== Arabidopsis thaliana Protein SAWADEE HOMEODOMAIN HOMOLOG 2 (SHH2) ==

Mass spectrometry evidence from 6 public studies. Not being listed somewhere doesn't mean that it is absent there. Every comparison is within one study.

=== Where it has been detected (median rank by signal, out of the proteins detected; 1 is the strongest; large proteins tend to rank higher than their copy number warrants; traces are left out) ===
* dry seed: rank 1500 of 2800 (1 study)
* whole plant: rank 5000 of 10000 (1 study)
* seed: rank 4700 of 7800 (1 study)

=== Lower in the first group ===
* lon1-1 mutant vs wild type Col-0, in 8-day-old dark-grown seedlings of Arabidopsis thaliana: 1.7-fold (n=3)

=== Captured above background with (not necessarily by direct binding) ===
* SWP73B-YFP pull-down vs YFP-only control, in anti-GFP pull-downs from three-week-old Arabidopsis thaliana plants: 3.3-fold (n=6)
* histone H2B-TurboID pull-down vs nuclear TurboID-YFP control, in biotin-labelled streptavidin pull-downs from transgenic Arabidopsis thaliana seedlings expressing nuclear TurboID-YFP: 2.8-fold (n=3)